# Schizosaccharomyces pombe rvb1 RuvB-like helicase 1

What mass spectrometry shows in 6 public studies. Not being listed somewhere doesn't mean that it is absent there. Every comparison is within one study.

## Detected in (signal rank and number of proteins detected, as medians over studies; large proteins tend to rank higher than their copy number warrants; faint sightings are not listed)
- cultured cells | no. 560 of 1800 (4 studies, 440 to 620)

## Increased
- culture medium of Schizosaccharomyces pombe cells grown in defined synthetic medium for 12 h | phosphate starvation for 12 h vs phosphate-replete medium | 2× (n=3)

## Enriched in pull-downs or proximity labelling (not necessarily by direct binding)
- anti-GFP pull-downs of MNase-solubilized chromatin from fission yeast cells | GFP-CENP-A (Cnp1) pull-down vs untagged control | 17× (n=4)
- anti-GFP pull-downs from fission yeast cells | Hap2-GFP pull-down vs untagged control | 390× (n=3)
- anti-HA pull-downs from fission yeast cells | Ino80-3HA pull-down vs untagged control | 600× (n=3)